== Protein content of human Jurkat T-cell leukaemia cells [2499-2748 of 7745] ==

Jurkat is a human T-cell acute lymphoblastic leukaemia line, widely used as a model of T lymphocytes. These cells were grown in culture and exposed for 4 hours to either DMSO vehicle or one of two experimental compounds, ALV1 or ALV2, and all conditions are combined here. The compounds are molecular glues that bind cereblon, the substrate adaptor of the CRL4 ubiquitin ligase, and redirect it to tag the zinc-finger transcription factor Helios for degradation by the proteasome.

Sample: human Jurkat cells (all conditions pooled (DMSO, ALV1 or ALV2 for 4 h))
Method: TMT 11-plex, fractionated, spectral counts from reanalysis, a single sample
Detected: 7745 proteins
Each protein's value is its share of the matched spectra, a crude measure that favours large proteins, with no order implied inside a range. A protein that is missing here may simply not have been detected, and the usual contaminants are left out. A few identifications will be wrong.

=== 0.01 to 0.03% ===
gene_name	protein
ABLIM1	Actin-binding LIM protein 1
ABR	Active breakpoint cluster region-related protein
ACBD6	Acyl-CoA-binding domain-containing protein 6
ACP1	Low molecular weight phosphotyrosine protein phosphatase
ADPRS	ADP-ribosylhydrolase ARH3
ADRM1	Proteasomal ubiquitin receptor ADRM1
AFF4	AF4/FMR2 family member 4
AFTPH	Aftiphilin
AKAP17A	A-kinase anchor protein 17A
ALDH16A1	Aldehyde dehydrogenase family 16 member A1
ANKRD11	Ankyrin repeat domain-containing protein 11
ANKRD44	Serine/threonine-protein phosphatase 6 regulatory ankyrin repeat subunit B
AP3M1	AP-3 complex subunit mu-1
ARFGAP1	ADP-ribosylation factor GTPase-activating protein 1
ARHGAP9	Rho GTPase-activating protein 9
ARMC8	Armadillo repeat-containing protein 8
ARPC4	Actin-related protein 2/3 complex subunit 4
ASMTL	Probable bifunctional dTTP/UTP pyrophosphatase/methyltransferase protein
ASPM	Abnormal spindle-like microcephaly-associated protein
ASRGL1	Isoaspartyl peptidase/L-asparaginase
ATM	Serine-protein kinase ATM
ATP5PD	ATP synthase peripheral stalk subunit d, mitochondrial
ATXN3	Ataxin-3
AVL9	Late secretory pathway protein AVL9 homolog
BAG3	BAG family molecular chaperone regulator 3
BARD1	BRCA1-associated RING domain protein 1
BCAT2	Branched-chain-amino-acid aminotransferase, mitochondrial
BRD3	Bromodomain-containing protein 3
BUD13	BUD13 homolog
CAPNS1	Calpain small subunit 1
CASKIN2	Caskin-2
CCDC124	Coiled-coil domain-containing protein 124
CCNT1	Cyclin-T1
CDK2	Cyclin-dependent kinase 2
CENPH	Centromere protein H
CEP41	Centrosomal protein of 41 kDa
CEP85	Centrosomal protein of 85 kDa
CLPP	ATP-dependent Clp protease proteolytic subunit, mitochondrial
COG1	Conserved oligomeric Golgi complex subunit 1
COG3	Conserved oligomeric Golgi complex subunit 3
COG6	Conserved oligomeric Golgi complex subunit 6
CSPP1	Centrosome and spindle pole-associated protein 1
CTNNB1	Catenin beta-1
CXXC1	CXXC-type zinc finger protein 1
DCAF11	DDB1- and CUL4-associated factor 11
DCUN1D5	DCN1-like protein 5
DDHD2	Triacylglycerol hydrolase DDHD2
DDOST	Dolichyl-diphosphooligosaccharide--protein glycosyltransferase 48 kDa subunit
DHX35	Probable ATP-dependent RNA helicase DHX35
DLST	Dihydrolipoyllysine-residue succinyltransferase component of 2-oxoglutarate dehydrogenase complex, mitochondrial
DNAJC3	DnaJ homolog subfamily C member 3
DNTT	DNA nucleotidylexotransferase
DROSHA	Ribonuclease 3
DSN1	Kinetochore-associated protein DSN1 homolog
DUS1L	tRNA-dihydrouridine(16/17) synthase [NAD(P)(+)]-like
DUSP12	Dual specificity protein phosphatase 12
EEF2K	Eukaryotic elongation factor 2 kinase
EHBP1L1	EH domain-binding protein 1-like protein 1
EIF1	Eukaryotic translation initiation factor 1
EIF2B2	Translation initiation factor eIF2B subunit beta
ELOB	Elongin-B
ELP3	Elongator complex protein 3
EMD	Emerin
EML3	Echinoderm microtubule-associated protein-like 3
ERCC3	General transcription and DNA repair factor IIH helicase/translocase subunit XPB
ERLEC1	Endoplasmic reticulum lectin 1
ERP44	Endoplasmic reticulum resident protein 44
ETS1	Protein C-ets-1
EXOC6	Exocyst complex component 6
EXOSC3	Exosome complex component RRP40
FBXO38	F-box only protein 38
FERMT2	Fermitin family homolog 2
FIGNL1	Fidgetin-like protein 1
FNBP1L	Formin-binding protein 1-like
FOXK2	Forkhead box protein K2
GAA	Lysosomal alpha-glucosidase
GALK1	Galactokinase
GCFC2	Intron Large complex component GCFC2
GINS1	DNA replication complex GINS protein PSF1
GLMN	Glomulin
GOPC	Golgi-associated PDZ and coiled-coil motif-containing protein
GPATCH1	G patch domain-containing protein 1
GRHPR	Glyoxylate reductase/hydroxypyruvate reductase
GUK1	Guanylate kinase
H6PD	GDH/6PGL endoplasmic bifunctional protein
HAGH	Hydroxyacylglutathione hydrolase, mitochondrial
HAUS5	HAUS augmin-like complex subunit 5
HERC5	E3 ISG15--protein ligase HERC5
HIRIP3	HIRA-interacting protein 3
HPCAL1	Hippocalcin-like protein 1
ICE2	Little elongation complex subunit 2
IFT122	Intraflagellar transport protein 122 homolog
IGBP1	Immunoglobulin-binding protein 1
IREB2	Iron-responsive element-binding protein 2
ITGAL	Integrin alpha-L
ITPR3	Inositol 1,4,5-trisphosphate-gated calcium channel ITPR3
IVD	Isovaleryl-CoA dehydrogenase, mitochondrial
KBTBD11	Kelch repeat and BTB domain-containing protein 11
KCMF1	E3 ubiquitin-protein ligase KCMF1
KIF21B	Kinesin-like protein KIF21B
LARP7	La-related protein 7
LGALS3BP	Galectin-3-binding protein
LGALS9	Galectin-9
LONP2	Lon protease homolog 2, peroxisomal
LPXN	Leupaxin
LRIF1	Ligand-dependent nuclear receptor-interacting factor 1
LSM2	U6 snRNA-associated Sm-like protein LSm2
LYAR	Cell growth-regulating nucleolar protein
LYPLA1	Acyl-protein thioesterase 1
LZTFL1	Leucine zipper transcription factor-like protein 1
MAEA	E3 ubiquitin-protein transferase MAEA
MAN2B1	Lysosomal alpha-mannosidase
METTL16	RNA N(6)-adenosine-methyltransferase METTL16
MIER1	Mesoderm induction early response protein 1
MIPEP	Mitochondrial intermediate peptidase
MON1B	Vacuolar fusion protein MON1 homolog B
MPHOSPH8	M-phase phosphoprotein 8
MRPL39	Large ribosomal subunit protein mL39
MTCL2	Microtubule cross-linking factor 2
MTM1	Myotubularin
MTMR1	Phosphatidylinositol-3-phosphate phosphatase MTMR1
NCBP3	Nuclear cap-binding protein subunit 3
NCOA1	Nuclear receptor coactivator 1
NDUFAF2	NADH dehydrogenase [ubiquinone] 1 alpha subcomplex assembly factor 2
NELFB	Negative elongation factor B
NEMF	Ribosome quality control complex subunit NEMF
NLRC3	NLR family CARD domain-containing protein 3
NOTCH3	Neurogenic locus notch homolog protein 3
NSDHL	Sterol-4-alpha-carboxylate 3-dehydrogenase, decarboxylating
NTMT1	N-terminal Xaa-Pro-Lys N-methyltransferase 1
NUDT21	Cleavage and polyadenylation specificity factor subunit 5
NUP58	Nucleoporin p58/p45
OGA	Protein O-GlcNAcase
PACS1	Phosphofurin acidic cluster sorting protein 1
PAK1	Serine/threonine-protein kinase PAK 1
PARVG	Gamma-parvin
PCYT2	Ethanolamine-phosphate cytidylyltransferase
PDCD10	Programmed cell death protein 10
PHC2	Polyhomeotic-like protein 2
PHF2	Lysine-specific demethylase PHF2
PHF5A	PHD finger-like domain-containing protein 5A
PIK3CG	Phosphatidylinositol 4,5-bisphosphate 3-kinase catalytic subunit gamma isoform
PIN4	Peptidyl-prolyl cis-trans isomerase NIMA-interacting 4
PLEKHM2	Pleckstrin homology domain-containing family M member 2
PLK1	Serine/threonine-protein kinase PLK1
PLPBP	Pyridoxal phosphate homeostasis protein
PM20D2	Xaa-Arg dipeptidase
POLD3	DNA polymerase delta subunit 3
POLK	DNA polymerase kappa
POLR1C	DNA-directed RNA polymerases I and III subunit RPAC1
POLR3E	DNA-directed RNA polymerase III subunit RPC5
PPIL4	Peptidyl-prolyl cis-trans isomerase-like 4
PPP1R21	Protein phosphatase 1 regulatory subunit 21
PPP1R8	Nuclear inhibitor of protein phosphatase 1
PPP1R9B	Neurabin-2
PPP2R5A	Serine/threonine-protein phosphatase 2A 56 kDa regulatory subunit alpha isoform
PPP4C	Serine/threonine-protein phosphatase 4 catalytic subunit
PPP4R1	Serine/threonine-protein phosphatase 4 regulatory subunit 1
PRC1	Protein regulator of cytokinesis 1
PRDX2	Peroxiredoxin-2
PREPL	Prolyl endopeptidase-like
PRKCD	Protein kinase C delta type
PRKRA	Interferon-inducible double-stranded RNA-dependent protein kinase activator A
PRPS1	Ribose-phosphate pyrophosphokinase 1
PRR12	Proline-rich protein 12
PSME3IP1	PSME3-interacting protein
PSMG2	Proteasome assembly chaperone 2
PWP1	Periodic tryptophan protein 1 homolog
QNG1	Queuosine 5'-phosphate N-glycosylase/hydrolase
RAB21	Ras-related protein Rab-21
RABGEF1	Rab5 GDP/GTP exchange factor
RAC1	Ras-related C3 botulinum toxin substrate 1
RAD54B	DNA repair and recombination protein RAD54B
RALBP1	RalA-binding protein 1
RANBP6	Ran-binding protein 6
RDX	Radixin
REXO4	RNA exonuclease 4
RFX1	MHC class II regulatory factor RFX1
RHOG	Rho-related GTP-binding protein RhoG
RHOT1	Mitochondrial Rho GTPase 1
RNF31	E3 ubiquitin-protein ligase RNF31
RPS13	Small ribosomal subunit protein uS15
RPS6KA5	Ribosomal protein S6 kinase alpha-5
RRN3	RNA polymerase I-specific transcription initiation factor RRN3
RRP1	Ribosomal RNA processing protein 1 homolog A
SAR1A	Small COPII coat GTPase SAR1A
SARS2	Serine--tRNA ligase, mitochondrial
SCAF4	SR-related and CTD-associated factor 4
SCAI	Protein SCAI
SCCPDH	Saccharopine dehydrogenase-like oxidoreductase
SDAD1	Protein SDA1 homolog
SEMA4D	Semaphorin-4D
SENP7	Sentrin-specific protease 7
SETMAR	Histone-lysine N-methyltransferase SETMAR
SH3BGRL3	SH3 domain-binding glutamic acid-rich-like protein 3
SH3GL1	Endophilin-A2
SHC1	SHC-transforming protein 1
SIPA1L3	Signal-induced proliferation-associated 1-like protein 3
SKP1	S-phase kinase-associated protein 1
SLC12A7	Solute carrier family 12 member 7
SLC25A22	Mitochondrial glutamate carrier 1
SMAD4	Mothers against decapentaplegic homolog 4
SMG5	Nonsense-mediated mRNA decay factor SMG5
SMG7	Nonsense-mediated mRNA decay factor SMG7
SMPD4	Sphingomyelin phosphodiesterase 4
SNAP29	Synaptosomal-associated protein 29
SNX6	Sorting nexin-6
SNX9	Sorting nexin-9
SRGAP2	SLIT-ROBO Rho GTPase-activating protein 2
STAG1	Cohesin subunit SA-1
STAM	Signal transducing adapter molecule 1
TAF2	Transcription initiation factor TFIID subunit 2
TANC1	Protein TANC1
TATDN1	Deoxyribonuclease TATDN1
TAX1BP1	Tax1-binding protein 1
TBC1D10B	TBC1 domain family member 10B
TDRD7	Tudor domain-containing protein 7
TERF2	Telomeric repeat-binding factor 2
THAP12	52 kDa repressor of the inhibitor of the protein kinase
THOC6	THO complex subunit 6
TJP2	Tight junction protein 2
TMED10	Transmembrane emp24 domain-containing protein 10
TMX1	Thioredoxin-related transmembrane protein 1
TNKS	Poly [ADP-ribose] polymerase tankyrase-1
TRMT112	Multifunctional methyltransferase subunit TRM112-like protein
TSN	Translin
TTC14	Tetratricopeptide repeat protein 14
UBN1	Ubinuclein-1
UGDH	UDP-glucose 6-dehydrogenase
UHRF2	E3 ubiquitin-protein ligase UHRF2
UIMC1	BRCA1-A complex subunit RAP80
UNK	RING finger protein unkempt homolog
URI1	Unconventional prefoldin RPB5 interactor 1
USP13	Ubiquitin carboxyl-terminal hydrolase 13
USP22	Ubiquitin carboxyl-terminal hydrolase 22
USP32	Ubiquitin carboxyl-terminal hydrolase 32
VASP	Vasodilator-stimulated phosphoprotein
VLDLR	Very low-density lipoprotein receptor
VPS28	Vacuolar protein sorting-associated protein 28 homolog
VPS45	Vacuolar protein sorting-associated protein 45
VPS51	Vacuolar protein sorting-associated protein 51 homolog
WDR47	WD repeat-containing protein 47
XAF1	XIAP-associated factor 1
XPO4	Exportin-4
YTHDF3	YTH domain-containing family protein 3
ZBTB40	Zinc finger and BTB domain-containing protein 40
ZCCHC3	Zinc finger CCHC domain-containing protein 3
ZEB1	Zinc finger E-box-binding homeobox 1
ZNF281	Zinc finger protein 281
ZNF346	Zinc finger protein 346